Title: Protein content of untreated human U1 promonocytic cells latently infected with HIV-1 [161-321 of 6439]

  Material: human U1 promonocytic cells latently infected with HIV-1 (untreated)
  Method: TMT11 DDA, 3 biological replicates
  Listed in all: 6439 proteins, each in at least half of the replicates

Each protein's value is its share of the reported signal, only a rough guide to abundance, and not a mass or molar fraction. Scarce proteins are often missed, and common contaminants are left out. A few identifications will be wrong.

{"rank": 161, "gene": "GART", "protein": "Trifunctional purine biosynthetic protein adenosine-3", "amount (ppm)": 1100}
{"rank": 162, "gene": "FABP5", "protein": "Fatty acid-binding protein 5", "amount (ppm)": 1100}
{"rank": 163, "gene": "SF3B3", "protein": "Splicing factor 3B subunit 3", "amount (ppm)": 1100}
{"rank": 164, "gene": "IMPDH2", "protein": "Inosine-5'-monophosphate dehydrogenase 2", "amount (ppm)": 1100}
{"rank": 165, "gene": "RPL23A", "protein": "Large ribosomal subunit protein uL23", "amount (ppm)": 1100}
{"rank": 166, "gene": "RPL15", "protein": "Large ribosomal subunit protein eL15", "amount (ppm)": 1100}
{"rank": 167, "gene": "HNRNPD", "protein": "Heterogeneous nuclear ribonucleoprotein D0", "amount (ppm)": 1100}
{"rank": 168, "gene": "GSTP1", "protein": "Glutathione S-transferase P", "amount (ppm)": 1100}
{"rank": 169, "gene": "H1-5", "protein": "Histone H1.5", "amount (ppm)": 1100}
{"rank": 170, "gene": "CLIC1", "protein": "Chloride intracellular channel protein 1", "amount (ppm)": 1100}
{"rank": 171, "gene": "TPT1", "protein": "Translationally-controlled tumor protein", "amount (ppm)": 1100}
{"rank": 172, "gene": "DDX21", "protein": "Nucleolar RNA helicase 2", "amount (ppm)": 1100}
{"rank": 173, "gene": "ATP5F1B", "protein": "ATP synthase F(1) complex subunit beta, mitochondrial", "amount (ppm)": 1100}
{"rank": 174, "gene": "LMNB1", "protein": "Lamin-B1", "amount (ppm)": 1100}
{"rank": 175, "gene": "SMC4", "protein": "Structural maintenance of chromosomes protein 4", "amount (ppm)": 1100}
{"rank": 176, "gene": "COPA", "protein": "Coatomer subunit alpha", "amount (ppm)": 1100}
{"rank": 177, "gene": "ABCE1", "protein": "ATP-binding cassette sub-family E member 1", "amount (ppm)": 1100}
{"rank": 178, "gene": "LGALS1", "protein": "Galectin-1", "amount (ppm)": 1100}
{"rank": 179, "gene": "ILF3", "protein": "Interleukin enhancer-binding factor 3", "amount (ppm)": 1100}
{"rank": 180, "gene": "CAND1", "protein": "Cullin-associated NEDD8-dissociated protein 1", "amount (ppm)": 1000}
{"rank": 181, "gene": "EIF4G1", "protein": "Eukaryotic translation initiation factor 4 gamma 1", "amount (ppm)": 1000}
{"rank": 182, "gene": "DDX3X", "protein": "ATP-dependent RNA helicase DDX3X", "amount (ppm)": 1000}
{"rank": 183, "gene": "RPN1", "protein": "Dolichyl-diphosphooligosaccharide--protein glycosyltransferase subunit 1", "amount (ppm)": 1000}
{"rank": 184, "gene": "PSAT1", "protein": "Phosphoserine aminotransferase", "amount (ppm)": 1000}
{"rank": 185, "gene": "PGD", "protein": "6-phosphogluconate dehydrogenase, decarboxylating", "amount (ppm)": 1000}
{"rank": 186, "gene": "KPNB1", "protein": "Importin subunit beta-1", "amount (ppm)": 1000}
{"rank": 187, "gene": "PARK7", "protein": "Parkinson disease protein 7", "amount (ppm)": 1000}
{"rank": 188, "gene": "EZR", "protein": "Ezrin", "amount (ppm)": 1000}
{"rank": 189, "gene": "VIM", "protein": "Vimentin", "amount (ppm)": 1000}
{"rank": 190, "gene": "SRSF3", "protein": "Serine/arginine-rich splicing factor 3", "amount (ppm)": 1000}
{"rank": 191, "gene": "TAGLN2", "protein": "Transgelin-2", "amount (ppm)": 1000}
{"rank": 192, "gene": "YARS1", "protein": "Tyrosine--tRNA ligase, cytoplasmic", "amount (ppm)": 1000}
{"rank": 193, "gene": "MAP4", "protein": "Microtubule-associated protein 4", "amount (ppm)": 1000}
{"rank": 194, "gene": "IMMT", "protein": "MICOS complex subunit MIC60", "amount (ppm)": 1000}
{"rank": 195, "gene": "CANX", "protein": "Calnexin", "amount (ppm)": 1000}
{"rank": 196, "gene": "SERBP1", "protein": "SERPINE1 mRNA-binding protein 1", "amount (ppm)": 990}
{"rank": 197, "gene": "PGAM1", "protein": "Phosphoglycerate mutase 1", "amount (ppm)": 990}
{"rank": 198, "gene": "ARPC1B", "protein": "Actin-related protein 2/3 complex subunit 1B", "amount (ppm)": 990}
{"rank": 199, "gene": "ACTC1", "protein": "Actin, alpha cardiac muscle 1", "amount (ppm)": 980}
{"rank": 200, "gene": "HSPA4", "protein": "Heat shock 70 kDa protein 4", "amount (ppm)": 980}
{"rank": 201, "gene": "OLA1", "protein": "Obg-like ATPase 1", "amount (ppm)": 980}
{"rank": 202, "gene": "MCM5", "protein": "DNA replication licensing factor MCM5", "amount (ppm)": 970}
{"rank": 203, "gene": "PHB2", "protein": "Prohibitin-2", "amount (ppm)": 970}
{"rank": 204, "gene": "FUBP1", "protein": "Far upstream element-binding protein 1", "amount (ppm)": 970}
{"rank": 205, "gene": "COPB2", "protein": "Coatomer subunit beta'", "amount (ppm)": 970}
{"rank": 206, "gene": "RPL8", "protein": "Large ribosomal subunit protein uL2", "amount (ppm)": 960}
{"rank": 207, "gene": "EIF2S1", "protein": "Eukaryotic translation initiation factor 2 subunit 1", "amount (ppm)": 960}
{"rank": 208, "gene": "S100A6", "protein": "Protein S100-A6", "amount (ppm)": 960}
{"rank": 209, "gene": "RPS16", "protein": "Small ribosomal subunit protein uS9", "amount (ppm)": 950}
{"rank": 210, "gene": "DDX46", "protein": "Probable ATP-dependent RNA helicase DDX46", "amount (ppm)": 950}
{"rank": 211, "gene": "SPTAN1", "protein": "Spectrin alpha chain, non-erythrocytic 1", "amount (ppm)": 950}
{"rank": 212, "gene": "RAN", "protein": "GTP-binding nuclear protein Ran", "amount (ppm)": 940}
{"rank": 213, "gene": "CSE1L", "protein": "Exportin-2", "amount (ppm)": 940}
{"rank": 214, "gene": "HYOU1", "protein": "Hypoxia up-regulated protein 1", "amount (ppm)": 940}
{"rank": 215, "gene": "GLO1", "protein": "Lactoylglutathione lyase", "amount (ppm)": 930}
{"rank": 216, "gene": "RPL10A", "protein": "Large ribosomal subunit protein uL1", "amount (ppm)": 930}
{"rank": 217, "gene": "XPO1", "protein": "Exportin-1", "amount (ppm)": 930}
{"rank": 218, "gene": "KARS1", "protein": "Lysine--tRNA ligase", "amount (ppm)": 920}
{"rank": 219, "gene": "VARS1", "protein": "Valine--tRNA ligase", "amount (ppm)": 920}
{"rank": 220, "gene": "SOD1", "protein": "Superoxide dismutase [Cu-Zn]", "amount (ppm)": 920}
{"rank": 221, "gene": "TOP2A", "protein": "DNA topoisomerase 2-alpha", "amount (ppm)": 910}
{"rank": 222, "gene": "RPS12", "protein": "Small ribosomal subunit protein eS12", "amount (ppm)": 910}
{"rank": 223, "gene": "PRDX1", "protein": "Peroxiredoxin-1", "amount (ppm)": 910}
{"rank": 224, "gene": "RPS9", "protein": "Small ribosomal subunit protein uS4", "amount (ppm)": 910}
{"rank": 225, "gene": "IARS1", "protein": "Isoleucine--tRNA ligase, cytoplasmic", "amount (ppm)": 910}
{"rank": 226, "gene": "RPS6", "protein": "Small ribosomal subunit protein eS6", "amount (ppm)": 910}
{"rank": 227, "gene": "RPS11", "protein": "Small ribosomal subunit protein uS17", "amount (ppm)": 900}
{"rank": 228, "gene": "PRDX6", "protein": "Peroxiredoxin-6", "amount (ppm)": 900}
{"rank": 229, "gene": "TOMM70", "protein": "Mitochondrial import receptor subunit TOM70", "amount (ppm)": 890}
{"rank": 230, "gene": "HDGF", "protein": "Hepatoma-derived growth factor", "amount (ppm)": 890}
{"rank": 231, "gene": "DHX15", "protein": "ATP-dependent RNA helicase DHX15", "amount (ppm)": 880}
{"rank": 232, "gene": "NHERF1", "protein": "Na(+)/H(+) exchange regulatory cofactor NHE-RF1", "amount (ppm)": 880}
{"rank": 233, "gene": "MYCBP2", "protein": "E3 ubiquitin-protein ligase MYCBP2", "amount (ppm)": 880}
{"rank": 234, "gene": "RUVBL2", "protein": "RuvB-like 2", "amount (ppm)": 880}
{"rank": 235, "gene": "RPS18", "protein": "Small ribosomal subunit protein uS13", "amount (ppm)": 880}
{"rank": 236, "gene": "TPX2", "protein": "Targeting protein for Xklp2", "amount (ppm)": 880}
{"rank": 237, "gene": "ACTR3", "protein": "Actin-related protein 3", "amount (ppm)": 870}
{"rank": 238, "gene": "PSMD3", "protein": "26S proteasome non-ATPase regulatory subunit 3", "amount (ppm)": 860}
{"rank": 239, "gene": "IDH1", "protein": "Isocitrate dehydrogenase [NADP] cytoplasmic", "amount (ppm)": 850}
{"rank": 240, "gene": "ACTN1", "protein": "Alpha-actinin-1", "amount (ppm)": 850}
{"rank": 241, "gene": "RPLP2", "protein": "Large ribosomal subunit protein P2", "amount (ppm)": 850}
{"rank": 242, "gene": "UPF1", "protein": "Regulator of nonsense transcripts 1", "amount (ppm)": 850}
{"rank": 243, "gene": "EIF3C", "protein": "Eukaryotic translation initiation factor 3 subunit C", "amount (ppm)": 840}
{"rank": 244, "gene": "ARPC2", "protein": "Actin-related protein 2/3 complex subunit 2", "amount (ppm)": 840}
{"rank": 245, "gene": "PSMD2", "protein": "26S proteasome non-ATPase regulatory subunit 2", "amount (ppm)": 830}
{"rank": 246, "gene": "ARHGDIA", "protein": "Rho GDP-dissociation inhibitor 1", "amount (ppm)": 830}
{"rank": 247, "gene": "CS", "protein": "Citrate synthase, mitochondrial", "amount (ppm)": 820}
{"rank": 248, "gene": "IQGAP1", "protein": "Ras GTPase-activating-like protein IQGAP1", "amount (ppm)": 820}
{"rank": 249, "gene": "FLNB", "protein": "Filamin-B", "amount (ppm)": 820}
{"rank": 250, "gene": "MAPRE1", "protein": "Microtubule-associated protein RP/EB family member 1", "amount (ppm)": 820}
{"rank": 251, "gene": "TBCA", "protein": "Tubulin-specific chaperone A", "amount (ppm)": 810}
{"rank": 252, "gene": "RPL13A", "protein": "Large ribosomal subunit protein uL13", "amount (ppm)": 810}
{"rank": 253, "gene": "RPS5", "protein": "Small ribosomal subunit protein uS7", "amount (ppm)": 810}
{"rank": 254, "gene": "TPM3", "protein": "Tropomyosin alpha-3 chain", "amount (ppm)": 810}
{"rank": 255, "gene": "S100A11", "protein": "Protein S100-A11", "amount (ppm)": 810}
{"rank": 256, "gene": "NASP", "protein": "Nuclear autoantigenic sperm protein", "amount (ppm)": 800}
{"rank": 257, "gene": "PHGDH", "protein": "D-3-phosphoglycerate dehydrogenase", "amount (ppm)": 800}
{"rank": 258, "gene": "EIF4B", "protein": "Eukaryotic translation initiation factor 4B", "amount (ppm)": 800}
{"rank": 259, "gene": "PSMA3", "protein": "Proteasome subunit alpha type-3", "amount (ppm)": 800}
{"rank": 260, "gene": "CDC37", "protein": "Hsp90 co-chaperone Cdc37", "amount (ppm)": 790}
{"rank": 261, "gene": "LMNB2", "protein": "Lamin-B2", "amount (ppm)": 790}
{"rank": 262, "gene": "CACYBP", "protein": "Calcyclin-binding protein", "amount (ppm)": 780}
{"rank": 263, "gene": "EIF2S3", "protein": "Eukaryotic translation initiation factor 2 subunit 3", "amount (ppm)": 780}
{"rank": 264, "gene": "RPL11", "protein": "Large ribosomal subunit protein uL5", "amount (ppm)": 780}
{"rank": 265, "gene": "LONP1", "protein": "Lon protease homolog, mitochondrial", "amount (ppm)": 780}
{"rank": 266, "gene": "THRAP3", "protein": "Thyroid hormone receptor-associated protein 3", "amount (ppm)": 780}
{"rank": 267, "gene": "CBX3", "protein": "Chromobox protein homolog 3", "amount (ppm)": 780}
{"rank": 268, "gene": "GDI2", "protein": "Rab GDP dissociation inhibitor beta", "amount (ppm)": 770}
{"rank": 269, "gene": "HSPB1", "protein": "Heat shock protein beta-1", "amount (ppm)": 770}
{"rank": 270, "gene": "MACF1", "protein": "Microtubule-actin cross-linking factor 1, isoforms 1/2/3/4/5", "amount (ppm)": 770}
{"rank": 271, "gene": "YWHAQ", "protein": "14-3-3 protein theta", "amount (ppm)": 770}
{"rank": 272, "gene": "LARS1", "protein": "Leucine--tRNA ligase, cytoplasmic", "amount (ppm)": 760}
{"rank": 273, "gene": "TARS1", "protein": "Threonine--tRNA ligase 1, cytoplasmic", "amount (ppm)": 760}
{"rank": 274, "gene": "SRRT", "protein": "Serrate RNA effector molecule homolog", "amount (ppm)": 760}
{"rank": 275, "gene": "GANAB", "protein": "Neutral alpha-glucosidase AB", "amount (ppm)": 760}
{"rank": 276, "gene": "CSDE1", "protein": "Cold shock domain-containing protein E1", "amount (ppm)": 750}
{"rank": 277, "gene": "LRPAP1", "protein": "Alpha-2-macroglobulin receptor-associated protein", "amount (ppm)": 750}
{"rank": 278, "gene": "SERPINB2", "protein": "Plasminogen activator inhibitor 2", "amount (ppm)": 750}
{"rank": 279, "gene": "SYNCRIP", "protein": "Heterogeneous nuclear ribonucleoprotein Q", "amount (ppm)": 750}
{"rank": 280, "gene": "PDIA6", "protein": "Protein disulfide-isomerase A6", "amount (ppm)": 750}
{"rank": 281, "gene": "PSMA6", "protein": "Proteasome subunit alpha type-6", "amount (ppm)": 750}
{"rank": 282, "gene": "DDX1", "protein": "ATP-dependent RNA helicase DDX1", "amount (ppm)": 750}
{"rank": 283, "gene": "YWHAG", "protein": "14-3-3 protein gamma", "amount (ppm)": 750}
{"rank": 284, "gene": "SQOR", "protein": "Sulfide:quinone oxidoreductase, mitochondrial", "amount (ppm)": 740}
{"rank": 285, "gene": "ATIC", "protein": "Bifunctional purine biosynthesis protein ATIC", "amount (ppm)": 740}
{"rank": 286, "gene": "EIF4A3", "protein": "Eukaryotic initiation factor 4A-III", "amount (ppm)": 740}
{"rank": 287, "gene": "EFTUD2", "protein": "116 kDa U5 small nuclear ribonucleoprotein component", "amount (ppm)": 740}
{"rank": 288, "gene": "NAA15", "protein": "N-alpha-acetyltransferase 15, NatA auxiliary subunit", "amount (ppm)": 740}
{"rank": 289, "gene": "CCAR2", "protein": "Cell cycle and apoptosis regulator protein 2", "amount (ppm)": 740}
{"rank": 290, "gene": "CALM3", "protein": "Calmodulin-3", "amount (ppm)": 740}
{"rank": 291, "gene": "TXNDC5", "protein": "Thioredoxin domain-containing protein 5", "amount (ppm)": 740}
{"rank": 292, "gene": "STRAP", "protein": "Serine-threonine kinase receptor-associated protein", "amount (ppm)": 740}
{"rank": 293, "gene": "PPP2R1A", "protein": "Serine/threonine-protein phosphatase 2A 65 kDa regulatory subunit A alpha isoform", "amount (ppm)": 730}
{"rank": 294, "gene": "RPS17", "protein": "Small ribosomal subunit protein eS17", "amount (ppm)": 730}
{"rank": 295, "gene": "PLEK", "protein": "Pleckstrin", "amount (ppm)": 730}
{"rank": 296, "gene": "NNT", "protein": "NAD(P) transhydrogenase, mitochondrial", "amount (ppm)": 730}
{"rank": 297, "gene": "LRRC59", "protein": "Leucine-rich repeat-containing protein 59", "amount (ppm)": 730}
{"rank": 298, "gene": "INPP5D", "protein": "Phosphatidylinositol 3,4,5-trisphosphate 5-phosphatase 1", "amount (ppm)": 730}
{"rank": 299, "gene": "TOP2B", "protein": "DNA topoisomerase 2-beta", "amount (ppm)": 720}
{"rank": 300, "gene": "TFRC", "protein": "Transferrin receptor protein 1", "amount (ppm)": 720}
{"rank": 301, "gene": "EIF3B", "protein": "Eukaryotic translation initiation factor 3 subunit B", "amount (ppm)": 720}
{"rank": 302, "gene": "PRMT1", "protein": "Protein arginine N-methyltransferase 1", "amount (ppm)": 720}
{"rank": 303, "gene": "PRDX3", "protein": "Thioredoxin-dependent peroxide reductase, mitochondrial", "amount (ppm)": 720}
{"rank": 304, "gene": "GSTO1", "protein": "Glutathione S-transferase omega-1", "amount (ppm)": 720}
{"rank": 305, "gene": "GMPS", "protein": "GMP synthase [glutamine-hydrolyzing]", "amount (ppm)": 710}
{"rank": 306, "gene": "CKAP5", "protein": "Cytoskeleton-associated protein 5", "amount (ppm)": 710}
{"rank": 307, "gene": "SLC25A3", "protein": "Solute carrier family 25 member 3", "amount (ppm)": 710}
{"rank": 308, "gene": "EIF4H", "protein": "Eukaryotic translation initiation factor 4H", "amount (ppm)": 710}
{"rank": 309, "gene": "RANBP1", "protein": "Ran-specific GTPase-activating protein", "amount (ppm)": 710}
{"rank": 310, "gene": "RPS8", "protein": "Small ribosomal subunit protein eS8", "amount (ppm)": 700}
{"rank": 311, "gene": "HK1", "protein": "Hexokinase-1", "amount (ppm)": 700}
{"rank": 312, "gene": "GCN1", "protein": "Stalled ribosome sensor GCN1", "amount (ppm)": 700}
{"rank": 313, "gene": "RPL34", "protein": "Large ribosomal subunit protein eL34", "amount (ppm)": 700}
{"rank": 314, "gene": "EEF1D", "protein": "Elongation factor 1-delta", "amount (ppm)": 700}
{"rank": 315, "gene": "RPL10", "protein": "Large ribosomal subunit protein uL16", "amount (ppm)": 700}
{"rank": 316, "gene": "RPA1", "protein": "Replication protein A 70 kDa DNA-binding subunit", "amount (ppm)": 700}
{"rank": 317, "gene": "DNMT1", "protein": "DNA (cytosine-5)-methyltransferase 1", "amount (ppm)": 700}
{"rank": 318, "gene": "PSMD1", "protein": "26S proteasome non-ATPase regulatory subunit 1", "amount (ppm)": 690}
{"rank": 319, "gene": "PTBP1", "protein": "Polypyrimidine tract-binding protein 1", "amount (ppm)": 690}
{"rank": 320, "gene": "RAB7A", "protein": "Ras-related protein Rab-7a", "amount (ppm)": 690}
{"rank": 321, "gene": "EIF4A1", "protein": "Eukaryotic initiation factor 4A-I", "amount (ppm)": 690}